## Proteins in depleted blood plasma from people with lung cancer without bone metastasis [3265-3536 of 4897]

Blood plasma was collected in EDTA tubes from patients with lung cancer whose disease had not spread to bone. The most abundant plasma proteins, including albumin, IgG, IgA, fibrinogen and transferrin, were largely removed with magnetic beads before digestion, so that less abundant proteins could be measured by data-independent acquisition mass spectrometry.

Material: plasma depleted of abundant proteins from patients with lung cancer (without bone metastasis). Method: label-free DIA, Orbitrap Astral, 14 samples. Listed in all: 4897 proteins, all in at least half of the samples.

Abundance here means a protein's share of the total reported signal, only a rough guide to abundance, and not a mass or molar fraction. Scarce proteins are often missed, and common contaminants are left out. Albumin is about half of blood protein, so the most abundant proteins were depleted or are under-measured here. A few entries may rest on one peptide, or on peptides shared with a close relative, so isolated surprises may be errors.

BRISC and BRCA1-A complex member 1 (BABAM1): 17 ppm; Arf-GAP domain and FG repeat-containing protein 1 (AGFG1): 17 ppm; Bifunctional heparan sulfate N-deacetylase/N-sulfotransferase 3 (NDST3): 17 ppm; Cystatin-B (CSTB): 17 ppm; E3 ubiquitin-protein transferase RMND5A (RMND5A): 17 ppm; Probable E3 ubiquitin-protein ligase HERC4 (HERC4): 17 ppm; N-alpha-acetyltransferase 25, NatB auxiliary subunit (NAA25): 17 ppm; Dual specificity protein phosphatase 22 (DUSP22): 17 ppm; Death-associated protein 1 (DAP): 17 ppm; NADH dehydrogenase [ubiquinone] flavoprotein 3, mitochondrial (NDUFV3): 17 ppm; Syndecan-4 (SDC4): 17 ppm; Protein farnesyltransferase subunit beta (FNTB): 17 ppm; Peptidyl-prolyl cis-trans isomerase FKBP5 (FKBP5): 17 ppm; Lysosomal phospholipase A and acyltransferase (PLA2G15): 17 ppm; Golgin subfamily B member 1 (GOLGB1): 17 ppm.
Papilin (PAPLN): 17 ppm; Dedicator of cytokinesis protein 2 (DOCK2): 17 ppm; UV radiation resistance-associated gene protein (UVRAG): 17 ppm; Conserved oligomeric Golgi complex subunit 4 (COG4): 17 ppm; Oligoribonuclease, mitochondrial (REXO2): 17 ppm; Ribosomal protein S6 kinase beta-2 (RPS6KB2): 17 ppm; Protein tyrosine phosphatase type IVA 3 (PTP4A3): 17 ppm; Mitochondrial inner membrane m-AAA protease component paraplegin (SPG7): 17 ppm; Transmembrane protein 41A (TMEM41A): 17 ppm; Protein YIPF1 (YIPF1): 17 ppm; RalBP1-associated Eps domain-containing protein 2 (REPS2): 17 ppm; Protein-S-isoprenylcysteine O-methyltransferase (ICMT): 17 ppm; 60S ribosomal export protein NMD3 (NMD3): 17 ppm; Vesicle transport protein GOT1B (GOLT1B): 17 ppm; Mitochondrial import inner membrane translocase subunit TIM16 (PAM16): 17 ppm.
NADH-ubiquinone oxidoreductase chain 3 (MT-ND3): 17 ppm; Guided entry of tail-anchored proteins factor 1 (GET1): 17 ppm; Raftlin (RFTN1): 17 ppm; Disintegrin and metalloproteinase domain-containing protein 9 (ADAM9): 17 ppm; Putative lipid scramblase CLPTM1 (CLPTM1): 16 ppm; TBC1 domain family member 23 (TBC1D23): 16 ppm; Inactive rhomboid protein 2 (RHBDF2): 16 ppm; Golgi-associated plant pathogenesis-related protein 1 (GLIPR2): 16 ppm; Rapamycin-insensitive companion of mTOR (RICTOR): 16 ppm; NudC domain-containing protein 1 (NUDCD1): 16 ppm; Cyclin-dependent kinase 5 (CDK5): 16 ppm; Heterogeneous nuclear ribonucleoprotein D-like (HNRNPDL): 16 ppm; Regulator of microtubule dynamics protein 3 (RMDN3): 16 ppm; 5'-3' exoribonuclease 1 (XRN1): 16 ppm; Large ribosomal subunit protein mL66 (MRPS18A): 16 ppm.
Fasciculation and elongation protein zeta-2 (FEZ2): 16 ppm; GTP-binding protein Rit1 (RIT1): 16 ppm; Serine/threonine-protein kinase TBK1 (TBK1): 16 ppm; Interleukin-17 receptor A (IL17RA): 16 ppm; Ethylmalonyl-CoA decarboxylase (ECHDC1): 16 ppm; Coiled-coil domain-containing protein 91 (CCDC91): 16 ppm; Tetraspanin-2 (TSPAN2): 16 ppm; Procollagen galactosyltransferase 1 (COLGALT1): 16 ppm; Transmembrane protein 160 (TMEM160): 16 ppm; Exocyst complex component 6B (EXOC6B): 16 ppm; BLOC-1-related complex subunit 6 (BORCS6): 16 ppm; cGMP-dependent 3',5'-cyclic phosphodiesterase (PDE2A): 16 ppm; Small ribosomal subunit protein eS26 (RPS26/RPS26P11): 16 ppm; Protein transport protein Sec24B (SEC24B): 16 ppm; 4'-phosphopantetheine phosphatase (PANK4): 16 ppm.
Sorting nexin-24 (SNX24): 16 ppm; Homogentisate 1,2-dioxygenase (HGD): 16 ppm; Butyrophilin subfamily 3 member A2 (BTN3A2): 16 ppm; Mothers against decapentaplegic homolog 1 (SMAD1): 16 ppm; Multiple inositol polyphosphate phosphatase 1 (MINPP1): 16 ppm; Diacylglycerol kinase theta (DGKQ): 16 ppm; Biogenesis of lysosome-related organelles complex 1 subunit 1 (BLOC1S1): 16 ppm; GTP-binding protein 1 (GTPBP1): 16 ppm; Ubiquitin-protein ligase E3B (UBE3B): 16 ppm; WASH complex subunit 3 (WASHC3): 16 ppm; tRNA methyltransferase 10 homolog C (TRMT10C): 16 ppm; Trinucleotide repeat-containing gene 18 protein (TNRC18): 16 ppm; Biogenesis of lysosome-related organelles complex 1 subunit 4 (BLOC1S4): 16 ppm; Caspase-4 (CASP4): 16 ppm; Enoyl-[acyl-carrier-protein] reductase, mitochondrial (MECR): 16 ppm.
Interstitial collagenase (MMP1): 16 ppm; Small ribosomal subunit protein mS31 (MRPS31): 16 ppm; Alpha-aminoadipic semialdehyde dehydrogenase (ALDH7A1): 16 ppm; EARP and GARP complex-interacting protein 1 (EIPR1): 16 ppm; Sideroflexin-2 (SFXN2): 16 ppm; Endoribonuclease Dicer (DICER1): 16 ppm; Protein O-GlcNAcase (OGA): 16 ppm; Type 1 phosphatidylinositol 4,5-bisphosphate 4-phosphatase (PIP4P1): 16 ppm; CD166 antigen (ALCAM): 16 ppm; Mitochondrial glutathione transporter SLC25A40 (SLC25A40): 16 ppm; Protein transport protein Sec23B (SEC23B): 16 ppm; Alanine--tRNA ligase, mitochondrial (AARS2): 16 ppm; Bone marrow proteoglycan (PRG2): 16 ppm; SUMO-conjugating enzyme UBC9 (UBE2I): 16 ppm; Lys-63-specific deubiquitinase BRCC36 (BRCC3): 16 ppm.
Transforming acidic coiled-coil-containing protein 3 (TACC3): 16 ppm; Leucine--tRNA ligase, mitochondrial (LARS2): 16 ppm; Amidophosphoribosyltransferase (PPAT): 16 ppm; Secretoglobin family 3A member 2 (SCGB3A2): 16 ppm; Long-chain fatty acid transport protein 1 (SLC27A1): 16 ppm; Villin-1 (VIL1): 16 ppm; F-box/LRR-repeat protein 20 (FBXL20): 16 ppm; Tyrosine-protein kinase JAK1 (JAK1): 16 ppm; Coiled-coil domain-containing protein 175 (CCDC175): 16 ppm; Plakophilin-2 (PKP2): 16 ppm; Uncharacterized protein CXorf38 (CXorf38): 16 ppm; Protein ARK2N (ARK2N): 16 ppm; Ras-related GTP-binding protein A (RRAGA): 16 ppm; Derlin-2 (DERL2): 16 ppm; Prostacyclin receptor (PTGIR): 16 ppm.
Torsin-1A-interacting protein 1 (TOR1AIP1): 16 ppm; Liprin-alpha-1 (PPFIA1): 16 ppm; Ataxin-2-like protein (ATXN2L): 16 ppm; Coiled-coil and C2 domain-containing protein 1B (CC2D1B): 15 ppm; L-aminoadipate-semialdehyde dehydrogenase-phosphopantetheinyl transferase (AASDHPPT): 15 ppm; Protein NDNF (NDNF): 15 ppm; Chondroitin sulfate glucuronyltransferase (CHPF2): 15 ppm; Beta-1,4-galactosyltransferase 5 (B4GALT5): 15 ppm; Transmembrane protein 17 (TMEM17): 15 ppm; Kinase D-interacting substrate of 220 kDa (KIDINS220): 15 ppm; WAS/WASL-interacting protein family member 2 (WIPF2): 15 ppm; Leucine-rich repeat-containing protein 40 (LRRC40): 15 ppm; Ataxin-10 (ATXN10): 15 ppm; Immunoglobulin lambda variable 3-27 (IGLV3-27): 15 ppm; Constitutive coactivator of peroxisome proliferator-activated receptor gamma (FAM120B): 15 ppm.
45 kDa calcium-binding protein (SDF4): 15 ppm; Sushi, nidogen and EGF-like domain-containing protein 1 (SNED1): 15 ppm; Insulin-degrading enzyme (IDE): 15 ppm; Transmembrane glycoprotein NMB (GPNMB): 15 ppm; GMP reductase 2 (GMPR2): 15 ppm; Small ribosomal subunit protein bS1m (MRPS28): 15 ppm; Polyamine-transporting ATPase 13A2 (ATP13A2): 15 ppm; Tripartite motif-containing protein 5 (TRIM5): 15 ppm; ER membrane protein complex subunit 10 (EMC10): 15 ppm; MYG1 exonuclease (MYG1): 15 ppm; Microfibrillar-associated protein 3-like (MFAP3L): 15 ppm; Bifunctional arginine demethylase and lysyl-hydroxylase JMJD6 (JMJD6): 15 ppm; Alpha/beta hydrolase domain-containing protein 17A (ABHD17A): 15 ppm; Archaemetzincin-2 (AMZ2): 15 ppm; Arfaptin-1 (ARFIP1): 15 ppm.
Ganglioside-induced differentiation-associated protein 1 (GDAP1): 15 ppm; CD99 antigen-like protein 2 (CD99L2): 15 ppm; Arf-GAP with coiled-coil, ANK repeat and PH domain-containing protein 2 (ACAP2): 15 ppm; RAC-alpha serine/threonine-protein kinase (AKT1): 15 ppm; Protein mono-ADP-ribosyltransferase PARP14 (PARP14): 15 ppm; Maturin (MTURN): 15 ppm; Adenosine 3'-phospho 5'-phosphosulfate transporter 1 (SLC35B2): 15 ppm; Peptidyl-prolyl cis-trans isomerase FKBP11 (FKBP11): 15 ppm; Latexin (LXN): 15 ppm; Ubiquitin conjugation factor E4 A (UBE4A): 15 ppm; Pseudouridylate synthase 1 homolog (PUS1): 15 ppm; Phenylalanine--tRNA ligase, mitochondrial (FARS2): 15 ppm; Autophagy-related protein 16-1 (ATG16L1): 15 ppm; (3R)-3-hydroxyacyl-CoA dehydrogenase (HSD17B8): 15 ppm; DnaJ homolog subfamily B member 2 (DNAJB2): 15 ppm.
Gamma-glutamylcyclotransferase (GGCT): 15 ppm; F-box only protein 7 (FBXO7): 15 ppm; Small ribosomal subunit protein eS25 (RPS25): 15 ppm; [Pyruvate dehydrogenase (acetyl-transferring)] kinase isozyme 2, mitochondrial (PDK2): 15 ppm; Cytotoxic granule associated RNA binding protein TIA1 (TIA1): 15 ppm; Tenascin-X (TNXB): 15 ppm; Aquaporin-11 (AQP11): 15 ppm; Sodium/bile acid cotransporter 7 (SLC10A7): 15 ppm; Immunoglobulin heavy variable 1-24 (IGHV1-24): 15 ppm; Heterogeneous nuclear ribonucleoproteins C1/C2 (HNRNPC): 15 ppm; Mitochondrial disaggregase (CLPB): 15 ppm; Centrosomal protein of 41 kDa (CEP41): 15 ppm; Ufm1-specific protease 2 (UFSP2): 15 ppm; Syntaxin-5 (STX5): 15 ppm; Tectonin beta-propeller repeat-containing protein 1 (TECPR1): 15 ppm.
Metaxin-1 (MTX1): 15 ppm; Disks large-associated protein 4 (DLGAP4): 15 ppm; Geranylgeranyl transferase type-2 subunit beta (RABGGTB): 15 ppm; Protein stum homolog (STUM): 15 ppm; NADP-dependent malic enzyme (ME1): 15 ppm; Vascular cell adhesion protein 1 (VCAM1): 15 ppm; ATPase family gene 2 protein homolog B (AFG2B): 15 ppm; RalBP1-associated Eps domain-containing protein 1 (REPS1): 15 ppm; Autotaxin (ENPP2): 15 ppm; Serine/threonine-protein kinase MARK2 (MARK2): 15 ppm; Structural maintenance of chromosomes protein 3 (SMC3): 15 ppm; Protein cereblon (CRBN): 15 ppm; Dolichyl pyrophosphate Man9GlcNAc2 alpha-1,3-glucosyltransferase (ALG6): 15 ppm; EKC/KEOPS complex subunit TP53RK (TP53RK): 15 ppm; Fucose-1-phosphate guanylyltransferase (FPGT): 15 ppm.
U6 snRNA-associated Sm-like protein LSm7 (LSM7): 15 ppm; COP9 signalosome complex subunit 7b (COPS7B): 15 ppm; Protein salvador homolog 1 (SAV1): 15 ppm; Optineurin (OPTN): 15 ppm; Protein Hook homolog 3 (HOOK3): 15 ppm; C-C motif chemokine 24 (CCL24): 15 ppm; Probable protein phosphatase 1N (PPM1N): 14 ppm; Acetylcholine receptor subunit epsilon (CHRNE): 14 ppm; Endoplasmic reticulum-Golgi intermediate compartment protein 3 (ERGIC3): 14 ppm; FAS-associated death domain protein (FADD): 14 ppm; Dehydrogenase/reductase SDR family member 13 (DHRS13): 14 ppm; Putative monooxygenase p33MONOX (KIAA1191): 14 ppm; Solute carrier family 22 member 23 (SLC22A23): 14 ppm; Tumor necrosis factor alpha-induced protein 8 (TNFAIP8): 14 ppm; Charged multivesicular body protein 4a (CHMP4A): 14 ppm.
Integral membrane protein 2B (ITM2B): 14 ppm; Eukaryotic translation initiation factor 3 subunit M (EIF3M): 14 ppm; Large ribosomal subunit protein uL15m (MRPL15): 14 ppm; Glycine cleavage system H protein, mitochondrial (GCSH): 14 ppm; cAMP-dependent protein kinase catalytic subunit alpha (PRKACA): 14 ppm; Semaphorin-4D (SEMA4D): 14 ppm; Sushi repeat-containing protein SRPX (SRPX): 14 ppm; Rho guanine nucleotide exchange factor 6 (ARHGEF6): 14 ppm; Dual specificity mitogen-activated protein kinase kinase 2 (MAP2K2): 14 ppm; Abl interactor 2 (ABI2): 14 ppm; 1,5-anhydro-D-fructose reductase (AKR1E2): 14 ppm; Activating signal cointegrator 1 (TRIP4): 14 ppm; CCR4-NOT transcription complex subunit 9 (CNOT9): 14 ppm; Guanine nucleotide-binding protein G(I)/G(S)/G(O) subunit gamma-8 (GNG8): 14 ppm; Galectin-3 (LGALS3): 14 ppm.
Large ribosomal subunit protein uL10m (MRPL10): 14 ppm; Enhancer of mRNA-decapping protein 4 (EDC4): 14 ppm; Gem-associated protein 2 (GEMIN2): 14 ppm; E3 ubiquitin-protein ligase TRIM56 (TRIM56): 14 ppm; Armadillo-like helical domain-containing protein 3 (ARMH3): 14 ppm; Maestro heat-like repeat-containing protein family member 1 (MROH1): 14 ppm; Zymogen granule membrane protein 16 (ZG16): 14 ppm; Major facilitator superfamily domain-containing protein 10 (MFSD10): 14 ppm; Ankyrin repeat- and BTB/POZ domain-containing protein 3 (ABTB3): 14 ppm; Rho guanine nucleotide exchange factor 10 (ARHGEF10): 14 ppm; Solute carrier family 35 member D3 (SLC35D3): 14 ppm; Conserved oligomeric Golgi complex subunit 5 (COG5): 14 ppm; Large ribosomal subunit protein P1 (RPLP1): 14 ppm; Osteopetrosis-associated transmembrane protein 1 (OSTM1): 14 ppm; Glucose-fructose oxidoreductase domain-containing protein 1 (GFOD1): 14 ppm.
Leucine carboxyl methyltransferase 1 (LCMT1): 14 ppm; 12S rRNA N(4)-cytidine methyltransferase METTL15 (METTL15): 14 ppm; PiggyBac transposable element-derived protein 4 (PGBD4): 14 ppm; Calcium/calmodulin-dependent protein kinase type II subunit delta (CAMK2D): 14 ppm; U6 snRNA-associated Sm-like protein LSm3 (LSM3): 14 ppm; Vacuolar protein sorting-associated protein 52 homolog (VPS52): 14 ppm; Anthrax toxin receptor 2 (ANTXR2): 14 ppm; PH and SEC7 domain-containing protein 4 (PSD4): 14 ppm; CXXC motif containing zinc binding protein (CZIB): 14 ppm; Partner of Y14 and mago (PYM1): 14 ppm; Nucleoside diphosphate kinase 3 (NME3): 14 ppm; Ribosome-recycling factor, mitochondrial (MRRF): 14 ppm; Vacuolar-sorting protein SNF8 (SNF8): 14 ppm; HIG1 domain family member 1C (HIGD1C/HIGD1A): 14 ppm; Beta-1,3-galactosyltransferase 6 (B3GALT6): 14 ppm.
Density-regulated protein (DENR): 14 ppm; Protein GOLM2 (GOLM2): 14 ppm; Choline/ethanolamine kinase (CHKB): 14 ppm; Exocyst complex component 6 (EXOC6): 14 ppm; Alpha-2-macroglobulin-like protein 1 (A2ML1): 14 ppm; TraB domain-containing protein (TRABD): 14 ppm; FERM domain-containing protein 8 (FRMD8): 14 ppm; Toll-like receptor 2 (TLR2): 14 ppm; Tyrosine-protein phosphatase non-receptor type 23 (PTPN23): 14 ppm; Adenylate cyclase type 3 (ADCY3): 14 ppm; ATP-dependent RNA helicase DDX3Y (DDX3Y): 14 ppm; Phospholipid-transporting ATPase IG (ATP11C): 14 ppm; Large ribosomal subunit protein mL39 (MRPL39): 14 ppm; Serine/threonine-protein kinase ULK3 (ULK3): 14 ppm; Diacylglycerol kinase zeta (DGKZ): 14 ppm.
Probable ATP-dependent RNA helicase DDX17 (DDX17): 14 ppm; Small ribosomal subunit protein mS22 (MRPS22): 14 ppm; Ganglioside GM2 activator (GM2A): 14 ppm; Small ribosomal subunit protein uS7m (MRPS7): 14 ppm; Sodium/hydrogen exchanger 6 (SLC9A6): 14 ppm; Thrombospondin-2 (THBS2): 14 ppm; Tetratricopeptide repeat protein 39B (TTC39B): 14 ppm; Defensin alpha 5 (DEFA5): 14 ppm; Rab-like protein 3 (RABL3): 14 ppm; Epimerase family protein SDR39U1 (SDR39U1): 14 ppm; Small glutamine-rich tetratricopeptide repeat-containing protein alpha (SGTA): 14 ppm; Anaphase-promoting complex subunit 7 (ANAPC7): 14 ppm; GDP-L-fucose synthase (GFUS): 14 ppm; Immunoglobulin kappa variable 1D-16 (IGKV1D-16): 14 ppm; Band 4.1-like protein 2 (EPB41L2): 14 ppm.
Actin nucleation-promoting factor WASL (WASL): 14 ppm; Isoamyl acetate-hydrolyzing esterase 1 homolog (IAH1): 14 ppm.